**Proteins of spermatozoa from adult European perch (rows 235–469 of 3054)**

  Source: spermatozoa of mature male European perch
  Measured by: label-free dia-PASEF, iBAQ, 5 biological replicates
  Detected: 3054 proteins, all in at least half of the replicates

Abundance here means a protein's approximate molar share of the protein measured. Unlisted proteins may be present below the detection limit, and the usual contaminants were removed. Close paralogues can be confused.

APIP (Methylthioribulose-1-phosphate dehydratase): 0.065%; A0A6A5EBC7 (Tubulin beta chain): 0.065%; PFLUV_G00260600 (Uncharacterized protein): 0.064%; PFLUV_G00093900 (Dihydrolipoyl dehydrogenase): 0.064%; A0A6A5EBI2 (AAA+ ATPase domain-containing protein): 0.064%; EPR50_G00128540 (Profilin): 0.063%; A0A6A5FNP3 (Clathrin light chain): 0.062%; A0A6A5EZH9 (Medium-chain specific acyl-CoA dehydrogenase, mitochondrial): 0.062%; A0A484CM73 (RuvB-like helicase): 0.062%; A0A6A5F390 (26S proteasome non-ATPase regulatory subunit 4): 0.062%; A0A6A5F1U5 (Triosephosphate isomerase): 0.062%; PFLUV_G00021640 (DUS-like FMN-binding domain-containing protein): 0.061%.
A0A6A5EGH6 (EF-hand domain-containing protein): 0.061%; EPR50_G00128410 (Coiled-coil domain-containing protein 39): 0.061%; A0A6A5E4E0 (Protein MIX23): 0.061%; A0A6A5DNI6 (Cystatin domain-containing protein): 0.061%; A0A6A5DTE3 (PITH domain-containing protein): 0.061%; A0A6A5E9K3 (MORN repeat-containing protein 5): 0.06%; A0A6A5FHQ1 (C-type lectin domain-containing protein): 0.06%; A0A6A5ELM4 (Branched-chain-amino-acid aminotransferase): 0.059%; A0A6A5F7N7 (Ubiquitin-conjugating enzyme E2 variant 2): 0.059%; A0A484C8P7 (Radial spoke head protein 9 homolog): 0.058%; A0A6A5F4T2 (BCL2-associated athanogene 6): 0.058%; PFLUV_G00240730 (Protein dpy-30 homolog): 0.058%.
A0A6A5FJB3 (Uncharacterized protein): 0.058%; PFLUV_G00112230 (Basigin): 0.057%; A0A6A5F3U9 (Cell division control protein 42 homolog): 0.057%; EPR50_G00203770 (Dihydrolipoyllysine-residue succinyltransferase component of 2-oxoglutarate dehydrogenase complex, mitochondrial): 0.056%; A0A6A5FAT4 (Stathmin-4): 0.056%; A0A6A5EPA6 (Prostaglandin reductase 1): 0.056%; A0A6A5EJS5 (GRAM domain-containing protein): 0.056%; PFLUV_G00270910 (Hemopexin): 0.056%; PFLUV_G00172040 (NACHT domain-containing protein): 0.056%; A0A6A5EKH7 (SAM domain-containing protein): 0.055%; A0A6A5FKX7 (Dehydrogenase/reductase SDR family member 11): 0.055%; EPR50_G00038230 (Ubiquitin-like domain-containing protein): 0.054%.
A0A6A5EJF3 (methylcrotonoyl-CoA carboxylase): 0.054%; A0A6A5F7U8 (Protein disulfide-isomerase): 0.053%; A0A6A5EDV9 (Elongation factor 1-beta): 0.053%; A0A484DL46 (Protein CutA homolog): 0.053%; A0A6A5FK27 (phosphopyruvate hydratase): 0.052%; A0A6A5F506 (Inosine triphosphate pyrophosphatase): 0.052%; PFLUV_G00026560 (Cadherin domain-containing protein): 0.052%; A0A484CQR4 (Proteasome subunit beta): 0.052%; A0A6A5FHA3 (Dynein axonemal intermediate chain 1): 0.052%; A0A6A5DUU2 (Voltage-dependent anion-selective channel protein 1): 0.051%; PFLUV_G00012520 (Proteasome subunit beta): 0.051%; A0A6A5EM95 (Tropomyosin beta chain): 0.051%.
A0A484D567 (EF-hand domain-containing protein): 0.051%; A0A6A5FP23 (Calpain catalytic domain-containing protein): 0.051%; A0A6A5ER33 (Solute carrier family 25 member 53): 0.05%; A0A484CQT5 (Microsomal glutathione S-transferase 3): 0.05%; EPR50_G00026910 (F-box domain-containing protein): 0.05%, found in 4 of 5; A0A484D775 (USP domain-containing protein): 0.05%; A0A6A5E5P8 (Cytochrome c oxidase subunit 5B, mitochondrial): 0.05%; PFLUV_G00053290 (Tubulin alpha chain): 0.05%; A0A6A5EBS0 (peptidylprolyl isomerase): 0.05%; PFLUV_G00242940 (Cyclic nucleotide-binding domain-containing protein): 0.05%; A0A6A5EYP0 (6-phosphogluconolactonase): 0.05%; PFLUV_G00198930 (Sperm-associated antigen 8): 0.05%.
PFLUV_G00181720 (DUF4795 domain-containing protein): 0.049%; A0A4D6CL63 (Cytochrome c oxidase subunit 2): 0.049%; A0A6A5F9X6 (Sodium/potassium-transporting ATPase subunit beta): 0.049%; A0A6A5EAB5 (T-complex protein 1 subunit epsilon): 0.049%; A0A484CXY3 (Clathrin light chain): 0.048%; A0A6A5EQB6 (Phosphoglycerate kinase): 0.048%; A0A6A5E6Z2 (ribose-5-phosphate isomerase): 0.048%; A0A6A5ENZ6 (U2A'/phosphoprotein 32 family A C-terminal domain-containing protein): 0.047%; A0A6A5E1Q7 (T-complex protein 1 subunit beta): 0.047%; A0A6A5EET4 (3-hydroxyisobutyrate dehydrogenase): 0.047%; A0A6A5ES58 (Proteasome subunit alpha type): 0.047%; PFLUV_G00163580 (FHA domain-containing protein): 0.046%.
A0A484CNW3 (Ras-related C3 botulinum toxin substrate 1): 0.046%; PFLUV_G00006060 (Anaphylatoxin-like domain-containing protein): 0.046%; PFLUV_G00079540 (Aldehyde dehydrogenase, mitochondrial): 0.046%; A0A6A5EPP7 (Tubulin-specific chaperone A): 0.046%; A0A6A5FRZ4 (Cytosol aminopeptidase): 0.045%; A0A6A5E6B6 (Ribose-phosphate pyrophosphokinase 1): 0.045%; PFLUV_G00111540 (Choline transporter-like protein): 0.045%; A0A484DK58 (T-complex protein 1 subunit gamma): 0.045%; PFLUV_G00273430 (DM10 domain-containing protein): 0.045%; A0A6A5FNZ7 (Saccharopine dehydrogenase-like oxidoreductase): 0.045%; PFLUV_G00176820 (heme oxygenase (biliverdin-producing)): 0.045%; A0A6A5DNC8 (Nucleoporin 58): 0.044%.
PFLUV_G00144800 (D-3-phosphoglycerate dehydrogenase): 0.044%; PFLUV_G00132810 (Coiled-coil domain-containing protein 39): 0.044%; A0A484CIZ1 (Protein AMBP): 0.043%; A0A6A5DW61 (Adenylosuccinate synthetase): 0.043%; A0A6A5DNA6 (CYTH domain-containing protein): 0.042%; A0A6A5FJC5 (Peptidase S1 domain-containing protein): 0.042%; PFLUV_G00111280 (14 kDa phosphohistidine phosphatase): 0.042%; A0A6A5EWC6 (ADP/ATP translocase): 0.042%; A0A6A5F6A5 (Cilia- and flagella-associated protein 161): 0.041%; A0A6A5DXC0 (Nucleoside diphosphate kinase B): 0.041%; A0A6A5EEJ3 (Uncharacterized protein): 0.041%; A0A6A5EFM5 (Doublecortin domain-containing protein): 0.041%.
A0A6A5E031 (14-3-3 domain-containing protein): 0.041%; A0A6A5FHM0 (Cilia- and flagella-associated protein 157): 0.041%; EPR50_G00119800 (TCTP domain-containing protein): 0.041%; A0A6A5FDA5 (NAD-capped RNA hydrolase NUDT12): 0.041%; PFLUV_G00165590 (Phospholipid scramblase): 0.04%; A0A6A5DR27 (Acylphosphatase): 0.04%; A0A6A5ED22 (Uncharacterized protein): 0.04%; A0A6A5DWU1 (5'-nucleotidase): 0.04%; A0A6A5DWV1 (Prohibitin): 0.04%; A0A6A5DX22 (Casein kinase substrate phosphoprotein PP28 domain-containing protein): 0.039%; A0A6A5EGU5 (Fructose-bisphosphate aldolase): 0.039%; A0A484CHV6 (Amidohydrolase-related domain-containing protein): 0.039%.
A0A6A5F919 (Tctex1 domain-containing protein 2): 0.039%; A0A6A5EL92 (Sushi domain-containing protein): 0.038%; A0A6A5EL05 (Thioesterase domain-containing protein): 0.038%; A0A6A5EX61 (Bleomycin hydrolase): 0.038%; A0A6A5DT29 (Cytochrome c oxidase subunit 7A2, mitochondrial): 0.037%; A0A6A5FHS8 (RuvB-like helicase): 0.037%; A0A6A5F8Q0 (EF-hand domain-containing protein): 0.037%; EPR50_G00135210 (Carbonic anhydrase): 0.037%; A0A6A5F2H8 (Xylose isomerase): 0.036%; A0A484CRJ1 (NADH dehydrogenase [ubiquinone] iron-sulfur protein 5): 0.036%; PFLUV_G00248230 (Radial spoke head component 1): 0.036%; A0A6A5FSG2 (Synaptonemal complex central element protein 2): 0.036%.
EPR50_G00175710 (Thioredoxin-dependent peroxide reductase, mitochondrial): 0.036%; A0A6A5E3A7 (t-SNARE coiled-coil homology domain-containing protein): 0.036%; A0A6A5E4Q0 (MPN domain-containing protein): 0.036%; A0A6A5F508 (Nucleoporin NSP1-like C-terminal domain-containing protein): 0.036%; EPR50_G00193110 (Cytochrome b5 domain-containing protein 1): 0.035%; A0A6A5FRR3 (3-hydroxyacyl-CoA dehydrogenase): 0.035%; A0A6A5DXR1 (Thioredoxin domain-containing protein): 0.035%; PFLUV_G00050060 (peptidyl-tRNA hydrolase): 0.035%; A0A6A5ERP1 (14-3-3 domain-containing protein): 0.035%; A0A484D6X7 (peptidylprolyl isomerase): 0.035%; A0A6A5DVI6 (ATP synthase subunit): 0.034%; A0A6A5EH42 (Leucine-rich repeat-containing protein 71): 0.034%.
EPR50_G00171340 (Complement component C9): 0.034%; A0A6A5FCP1 (D-lactate dehydrogenase (cytochrome)): 0.034%; A0A6A5FA65 (2-iminobutanoate/2-iminopropanoate deaminase): 0.034%; A0A6A5EST3 (E3 ubiquitin-protein ligase CHIP): 0.034%; PFLUV_G00119940 (MICOS complex subunit MIC60): 0.034%; PFLUV_G00276820 (Pseudouridine 5'-phosphatase): 0.033%; A0A6A5FED4 (S-formylglutathione hydrolase): 0.033%, found in 4 of 5; A0A6A5EIH0 (Cobalamin adenosyltransferase-like domain-containing protein): 0.033%; A0A484D993 (2,4-dienoyl-CoA reductase [(3E)-enoyl-CoA-producing]): 0.033%; A0A484D4D5 (peptidylprolyl isomerase): 0.033%; A0A6A5EA76 (Phosphoglycerate mutase): 0.033%; PFLUV_G00077090 (Serpin domain-containing protein): 0.033%.
PFLUV_G00235840 (Uncharacterized protein): 0.033%; A0A6A5EIH7 (DUF4200 domain-containing protein): 0.033%; PFLUV_G00068890 (Condensin complex subunit 1 C-terminal domain-containing protein): 0.033%; A0A6A5DNB9 (ATP synthase subunit gamma): 0.033%; A0A6A5EMQ3 (UBZ1-type domain-containing protein): 0.033%; A0A6A5EWE5 (creatine kinase): 0.033%; A0A6A5EGR0 (Acireductone dioxygenase): 0.033%; A0A6A5F451 (Elongation factor 1-delta): 0.033%; A0A484CXZ9 (Stress-70 protein, mitochondrial): 0.033%; EPR50_G00244850 (Cyclin-dependent kinase 20): 0.033%; A0A6A5EZ25 (SH3 domain-binding glutamic acid-rich-like protein): 0.032%, found in 4 of 5; EPR50_G00243650 (Peptidase M3A/M3B catalytic domain-containing protein): 0.032%.
A0A484CXB6 (Elongation factor 1-gamma): 0.032%; EPR50_G00104460 (GOLD domain-containing protein): 0.031%; A0A6A5FBT0 (Annexin): 0.031%; A0A6A5E3C2 (protein disulfide-isomerase): 0.031%; A0A6A5FCV6 (Serine hydroxymethyltransferase): 0.031%; A0A6A5FP30 (Prefoldin subunit 5): 0.031%; A0A6A5FEP8 (Apolipoprotein Eb): 0.03%; A0A6A5EJM8 (AIG1-type G domain-containing protein): 0.03%; PFLUV_G00030560 (Bifunctional purine biosynthesis protein ATIC): 0.03%; A0A6A5E2Z2 (Amidohydrolase-related domain-containing protein): 0.03%; A0A6A5FQT0 (Dehydrogenase/reductase SDR family member 6): 0.03%; A0A6A5E420 (small monomeric GTPase): 0.029%.
A0A6A5FLI3 (Aspartate aminotransferase): 0.029%; A0A6A5F4Q9 (26S proteasome regulatory subunit 6B): 0.029%; PFLUV_G00233520 (Cilia- and flagella-associated protein 99): 0.029%; A0A6A5FFK8 (Pyruvate kinase): 0.029%; A0A6A5FDB8 (Succinate dehydrogenase [ubiquinone] flavoprotein subunit, mitochondrial): 0.029%; PFLUV_G00018100 (Mitochondrial import inner membrane translocase subunit): 0.029%; EPR50_G00162750 (Uncharacterized protein): 0.029%; PFLUV_G00014310 (glutathione transferase): 0.029%; A0A6A5EK19 (AAA+ ATPase domain-containing protein): 0.028%; A0A6A5EFT3 (Voltage-dependent anion-selective channel protein 3): 0.028%; A0A6A5FDW0 (Potassium channel voltage dependent KCNQ C-terminal domain-containing protein): 0.028%; A0A6A5EH56 (Tyrosine-protein phosphatase domain-containing protein): 0.028%.
A0A6A5EA78 (Translin-associated protein X): 0.028%; PFLUV_G00242950 (UPAR/Ly6 domain-containing protein): 0.027%; A0A484D2Z4 (MPN domain-containing protein): 0.027%; A0A6A5FEC9 (Transaldolase): 0.027%; PFLUV_G00258050 (Uncharacterized protein): 0.027%; A0A6A5E741 (cAMP-dependent protein kinase type I-alpha regulatory subunit): 0.027%; A0A484DBZ0 (Mitochondrial ribosomal protein S36): 0.027%; PFLUV_G00222570 (Catechol-O-methyltransferase domain containing 1): 0.027%; A0A6A5ES87 (Tektin): 0.027%; A0A484C164 (Phosphatidylinositol 5-phosphate 4-kinase type-2 alpha): 0.027%; A0A6A5E8V2 (Glucosamine-6-phosphate isomerase): 0.027%; A0A6A5FK68 (VOC domain-containing protein): 0.027%.
PFLUV_G00141440 (UBX domain-containing protein 4): 0.026%; A0A6A5E9M4 (AAA+ ATPase domain-containing protein): 0.026%; PFLUV_G00265460 (MORN repeat-containing protein 2): 0.026%; A0A6A5FB99 (Phosphatidylethanolamine-binding protein 1): 0.026%; A0A6A5ELW3 (UV excision repair protein RAD23): 0.026%; A0A6A5FIG3 (Aspartate aminotransferase): 0.026%; EPR50_G00065310 (Ubiquitin carboxyl-terminal hydrolase MINDY): 0.026%; EPR50_G00081970 (RRM domain-containing protein): 0.026%; A0A6A5FHC1 (Fumarylacetoacetase-like C-terminal domain-containing protein): 0.026%; A0A6A5EEG0 (Protein disulfide-isomerase A6): 0.026%; A0A6A5FK01 (ATP synthase subunit b): 0.026%; A0A6A5FA61 (Uncharacterized protein): 0.025%.
A0A484DBP7 (Heat shock cognate 70): 0.025%; A0A6A5EBH6 (Catalase): 0.025%; A0A6A5EUC3 (Ribosomal protein L7/L12 C-terminal domain-containing protein): 0.024%; PFLUV_G00053220 (3-hydroxyacyl-CoA dehydrogenase type-2): 0.024%; PFLUV_G00002320 (T-complex protein 1 subunit delta): 0.024%; A0A6A5F9P1 (Uncharacterized protein): 0.024%; A0A6A5F7H2 (Pentraxin family member): 0.024%; PFLUV_G00164760 (Sperm-associated antigen 17): 0.024%; A0A6A5FH33 (Rae1 protein homolog): 0.024%; A0A6A5FHZ4 (Charged multivesicular body protein 4b): 0.024%; A0A6A5F3F4 (Coronin): 0.024%; A0A484D8N3 (Kelch domain-containing protein 8B): 0.024%.
PFLUV_G00002640 (Aminopeptidase puromycin sensitive): 0.023%; A0A484DIL1 (Ras-related protein rab7): 0.023%; A0A6A5E9X1 (SMP-LTD domain-containing protein): 0.023%; A0A6A5F4T4 (J domain-containing protein): 0.023%; A0A484CKC3 (Protein FAM92A1): 0.023%; A0A484CSF7 (NADH dehydrogenase [ubiquinone] 1 alpha subcomplex subunit 10, mitochondrial): 0.023%; A0A6A5DUB8 (ATP synthase subunit alpha): 0.023%; A0A6A5DUZ7 (T-complex protein 1 subunit zeta): 0.023%; A0A6A5FJN2 (MSP domain-containing protein): 0.023%; A0A6A5EKM0 (Syntaxin-7): 0.023%; A0A484D3T9 (Creatine kinase U-type, mitochondrial): 0.022%; A0A6A5EQM5 (Uncharacterized protein): 0.022%.
A0A6A5E3F7 (Sperm-associated antigen 6): 0.022%; A0A6A5ER00 (Succinate dehydrogenase [ubiquinone] iron-sulfur subunit, mitochondrial): 0.022%; A0A6A5FSD7 (Mitochondrial import inner membrane translocase subunit): 0.022%; A0A6A5E582 (BTB domain-containing protein): 0.022%; A0A6A5EDI9 (Sodium/potassium-transporting ATPase subunit alpha): 0.022%; A0A6A5DPU9 (Chibby homolog 1): 0.021%; A0A6A5EFN5 (Isoamyl acetate-hydrolyzing esterase 1 homolog): 0.021%.